**SCO1087 Aldolase, Streptomyces coelicolor**

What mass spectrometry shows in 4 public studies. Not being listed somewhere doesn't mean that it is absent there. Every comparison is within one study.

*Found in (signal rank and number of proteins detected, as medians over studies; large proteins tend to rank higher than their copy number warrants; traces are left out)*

* cultured cells — #770 of 1900 (4 studies, 360 to 1300)

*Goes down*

* Streptomyces coelicolor colonies grown on SFM agar; strain 8H1B vs wild type: 1.6× (n=3)
* Streptomyces coelicolor colonies grown on SFM agar; strain 9H1B vs wild type: 1.7× (n=3)